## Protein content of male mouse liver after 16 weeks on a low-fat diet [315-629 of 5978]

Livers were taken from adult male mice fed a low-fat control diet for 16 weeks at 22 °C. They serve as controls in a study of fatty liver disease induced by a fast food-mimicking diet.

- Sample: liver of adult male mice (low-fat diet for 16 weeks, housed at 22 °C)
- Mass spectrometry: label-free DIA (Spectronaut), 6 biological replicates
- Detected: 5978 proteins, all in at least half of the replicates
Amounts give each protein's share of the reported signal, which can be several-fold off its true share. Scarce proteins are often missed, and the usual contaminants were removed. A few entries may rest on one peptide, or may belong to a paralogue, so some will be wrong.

- Gpd1l	0.059%
- Abcd3	0.059%
- Rpl7a	0.059%
- Nat8f2	0.059%
- Dlst	0.058%
- Suclg2	0.058%
- Pabpc1	0.058%
- Ugt2a3	0.057%
- Hspa1l	0.057%
- Urah	0.057%
- Rpl32	0.057%
- Ndufs1	0.057%
- Hsd17b10	0.057%
- Ces1d	0.057%
- Rpl22	0.057%
- Rpl23	0.056%
- Aldh8a1	0.056%
- Kmo	0.056%
- Dhrs1	0.056%
- Sucla2	0.056%
- Rps28	0.055%
- Hspa9	0.055%
- Lap3	0.055%
- Q91V76 – Ester hydrolase C11orf54 homolog	0.055%
- Hint2	0.055%
- Aadat	0.054%
- Lman1	0.054%
- Gpt	0.054%
- Setd2	0.054%
- Sdha	0.054%
- Cyc1	0.054%
- Suox	0.054%
- Pdia4	0.054%
- Cpt1a	0.053%
- Mttp	0.053%
- Ces2c	0.053%
- Acads	0.053%
- Acadvl	0.053%
- Maob	0.053%
- Stard10	0.053%
- Dnajc21	0.053%
- Ddx49	0.053%
- Aspdh	0.053%
- Suclg1	0.052%
- Rplp0	0.052%
- Rpl21	0.052%
- Sult1d1	0.052%
- Lactb2	0.051%
- Gcdh	0.051%
- Slc25a4	0.051%
- Pcbp2	0.051%
- Rpl19	0.051%
- Rps23	0.051%
- Pcbd1	0.051%
- Rpl5	0.051%
- Rpl38	0.051%
- Ces1f	0.051%
- Rps8	0.051%
- Rpl9	0.05%
- Rpl36a	0.05%
- Rps21	0.05%
- Aco1	0.05%
- Cyp2a12	0.05%
- Sephs2	0.049%
- Ddah1	0.049%
- Pnpo	0.049%
- Amacr	0.049%
- Nucb2	0.049%
- Pdia6	0.049%
- Atp5me	0.048%
- Rpn2	0.048%
- Gulo	0.048%
- Lrrc59	0.047%
- Dync1li2	0.047%
- Reep6	0.047%
- Bphl	0.047%
- Tubb4b	0.047%
- Ywhab	0.046%
- Psma4	0.046%
- Slc25a15	0.046%
- Cbx6	0.046%
- Slc25a1	0.046%
- Gstt1	0.045%
- Tmem205	0.045%
- Ndufa4	0.045%
- Myo5b	0.045%
- Taldo1	0.044%
- Rpl29	0.044%
- Amdhd1	0.044%
- Ppic	0.044%
- Eef1d	0.044%
- Prdx3	0.043%
- Sds	0.043%
- Akr7a2	0.043%
- Nudt7	0.043%
- Rps12	0.043%
- Ddc	0.043%
- Dld	0.042%
- Nit2	0.042%
- Ndufs3	0.042%
- Qprt	0.041%
- Hsp90aa1	0.041%
- Ebp	0.041%
- Cycs	0.041%
- Hp	0.04%
- Ahdc1	0.04%
- Ech1	0.04%
- Sec23a	0.04%
- Cyp2c70	0.04%
- Gatd3	0.04%
- Rpl18a	0.04%
- Mpc1	0.039%
- Arf1	0.039%
- Tpm3	0.039%
- Ftl1	0.039%
- Atp5pf	0.039%
- Nme2	0.039%
- Cyp3a13	0.039%
- Tecr	0.039%
- Ftcd	0.038%
- Spr	0.038%
- Rpl24	0.038%
- Cyp1a2	0.038%
- Dnah3	0.038%, detected in 5 of 6
- Slco1b2	0.038%
- Dbt	0.037%
- Agxt2	0.037%
- Por	0.037%
- Ndufv1	0.037%
- Lamp2	0.037%
- Prrc2a	0.037%
- Rps6	0.037%
- Gpi	0.037%
- Baat	0.037%
- Mug1	0.037%
- Pdha1	0.036%
- Glrx5	0.036%
- Uqcrb	0.036%
- H1-2	0.036%
- Tgm2	0.036%
- Ssr4	0.036%
- Sec61a1	0.036%
- Hnrnpu	0.036%
- Rps10	0.036%
- Aox2	0.035%
- Psap	0.035%
- Atp1a1	0.035%
- Pebp1	0.035%
- Uqcrq	0.035%
- Pa2g4	0.035%
- Ube2n	0.035%
- Mapk9	0.035%
- Mettl26	0.034%
- B2m	0.034%
- Acot13	0.034%
- Tufm	0.034%
- Immt	0.034%
- Ces1	0.034%
- Myl6	0.034%
- Ssr3	0.034%
- Rps24	0.033%
- Anxa6	0.033%
- Cyb5b	0.033%
- Pzp	0.033%
- Cyp2d26	0.033%
- Pgam2	0.033%
- Ugdh	0.033%
- Rpl23a	0.033%
- Ube2d3	0.033%
- Map1b	0.033%, detected in 3 of 6
- Rrbp1	0.033%
- Fga	0.032%
- Rpl35a	0.032%
- Dars1	0.032%
- Acad11	0.032%
- Psma7	0.032%
- Pnp	0.032%
- Hnrnpk	0.032%
- Tuba4a	0.032%
- Acox2	0.032%
- Pipox	0.031%
- Bckdha	0.031%
- Tmed9	0.031%
- Calm1/Calm2/Calm3	0.031%
- Canx	0.031%
- Pfn1	0.031%
- Fkbp2	0.031%
- Cox7c	0.031%
- Rab1a	0.031%
- Myh9	0.031%
- Pcbp1	0.031%
- Anp32a	0.031%
- Cbs	0.031%
- Nipsnap1	0.031%
- Rps17	0.03%
- Kiaa2013	0.03%
- Ctsd	0.03%
- Ugt3a2	0.03%
- Blvrb	0.03%
- Cbr1	0.03%
- Psma2	0.03%
- Eif5a	0.03%
- Rcc1	0.03%
- Gbe1	0.03%
- Dlat	0.03%
- Ddost	0.03%
- Ywhag	0.029%
- Dhrs4	0.029%
- Gsto1	0.029%
- Cpt2	0.029%
- Ldhd	0.029%
- Itpr2	0.029%
- Gnb2	0.029%
- Tent4b	0.029%, detected in 5 of 6
- Afg2a	0.029%
- Ran	0.029%
- Pgrmc2	0.029%
- Pon1	0.029%
- Hyou1	0.029%
- Hsd17b13	0.029%
- Etfdh	0.029%
- Kynu	0.029%
- Pcca	0.029%
- Cbr3	0.028%
- Sfxn1	0.028%
- Ndufa13	0.028%
- Cct4	0.028%
- Cyp4a14	0.028%
- Rplp2	0.028%
- Cmbl	0.028%
- Rpl7	0.028%
- Atox1	0.028%
- Cltc	0.028%
- Mtch2	0.027%
- Agmat	0.027%
- Mtatp8	0.027%
- Fgb	0.027%
- Actr5	0.027%, detected in 5 of 6
- Ctsz	0.027%
- Vdac1	0.027%
- Epm2aip1	0.027%
- Cox5b	0.027%
- Bsg	0.027%
- Hdlbp	0.027%
- Echdc2	0.027%
- Znf804a	0.027%, detected in 5 of 6
- Rpl35	0.027%
- Ivd	0.026%
- Septin1	0.026%
- Ndufv2	0.026%
- Acly	0.026%
- Ogdh	0.026%
- Copa	0.026%
- Acp1	0.026%
- Hint1	0.026%
- Selenbp1	0.026%
- Mccc2	0.026%
- H6pd	0.026%
- Ccnd3	0.026%
- Bckdhb	0.026%
- Lasp1	0.026%
- Akr1d1	0.026%
- Bpnt1	0.025%
- Ganab	0.025%
- Dad1	0.025%
- Ywhae	0.025%
- Ncl	0.025%
- S100a9	0.025%
- Ndufb10	0.025%
- Keg1	0.025%
- Plpbp	0.025%
- Cyp2a5	0.025%
- Iah1	0.025%
- Gstk1	0.025%
- Eci1	0.025%
- Hnrnpd	0.024%
- Rac1	0.024%
- Fgg	0.024%
- Pck1	0.024%
- Aldh3a2	0.024%
- Rdx	0.024%
- Idh2	0.024%
- Chdh	0.024%
- Naca	0.024%
- Rap1a	0.024%
- Plin2	0.024%
- Csnk1d	0.024%
- Isoc2a	0.023%
- Dhdh	0.023%
- Gc	0.023%
- Uba1	0.023%
- Lypla1	0.023%
- Xylb	0.023%
- Cyp4a10	0.023%
- Actn4	0.023%
- Msra	0.023%
- Asgr1	0.023%
- Alad	0.023%
- Ethe1	0.023%
- Pgd	0.023%
- Iqgap2	0.023%
- Rab11b	0.023%
- Tmsb10	0.023%
- Sult1a1	0.022%
- Ndufs2	0.022%
- Mblac2	0.022%
- Ndufb11	0.022%
- Psmb6	0.022%
- Gas2l1	0.022%
- Hoga1	0.022%
- Nherf1	0.022%
- Ywhaz	0.022%
- Gclm	0.022%
- Ndufc2	0.022%
- Ap2m1	0.022%